# Targeted polar metabolites in surface-seawater particulate matter from the equatorial North Pacific

Seawater from 8 m depth at an equatorial North Pacific station was filtered onto 0.22 µm membranes at the start of an incubation experiment, before any additions. The particulate fraction, mostly microbial cells, was extracted and measured for a small targeted panel of amino acids, nucleobases and nucleosides by HILIC LC-MS in positive mode. The material served as the starting community for experiments tracing how marine bacteria break down homarine (N-methylpicolinic acid), a common phytoplankton metabolite.

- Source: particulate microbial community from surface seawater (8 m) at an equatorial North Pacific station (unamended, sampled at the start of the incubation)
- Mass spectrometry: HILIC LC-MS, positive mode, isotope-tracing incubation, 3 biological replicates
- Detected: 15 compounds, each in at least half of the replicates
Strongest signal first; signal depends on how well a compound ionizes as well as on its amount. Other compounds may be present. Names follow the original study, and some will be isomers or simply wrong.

- Glutamic acid
- Adenine
- Adenosine
- Cytosine
- Proline
- Arginine
- Deoxyadenosine
- Citrulline
- Serine
- Asparagine
- Tyrosine
- Tryptophan
- AMP
- Lysine
- Guanosine

Glutamic acid gives the strongest signal, followed by adenine and adenosine, and guanosine and lysine give the weakest. Ionization efficiency differs between compounds, so these ranks reflect instrument response as much as cellular concentration.